sucla2 (Succinate--CoA ligase) in Danio rerio [Q6PBI0]

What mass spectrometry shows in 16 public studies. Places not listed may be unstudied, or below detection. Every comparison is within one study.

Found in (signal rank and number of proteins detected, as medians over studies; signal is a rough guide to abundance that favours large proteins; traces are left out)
  ventricle — no. 110 of 5000 (1 study)
  atrium — no. 130 of 5300 (1 study)
  sperm — no. 220 of 4700 (1 study)
  heart — no. 120 of 1200 (1 study)
  heart ventricle — no. 98 of 440 (1 study)
  heart atrium — no. 140 of 830 (1 study)
  larval trunk — no. 440 of 5700 (1 study)
  eye — no. 360 of 2700 (1 study)
  liver — no. 550 of 5200 (1 study)
  embryo — no. 400 of 2700 (2 studies, 340 to 450)
  PAC2 cells — no. 720 of 6400 (1 study)
  tectum and habenula — no. 300 of 720 (1 study)
  larva — no. 500 of 1300 (1 study)
  testis — no. 460 of 1100 (1 study)
  endothelial cells — no. 900 of 2000 (1 study)

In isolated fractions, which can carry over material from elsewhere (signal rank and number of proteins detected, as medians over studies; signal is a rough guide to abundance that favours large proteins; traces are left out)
  retina photoreceptors, outer segments — no. 130 of 1000 (1 study)
  skeletal muscle, mitochondria — no. 170 of 1100 (1 study)
  heart ventricle, decellularized extracellular matrix — no. 100 of 360 (1 study)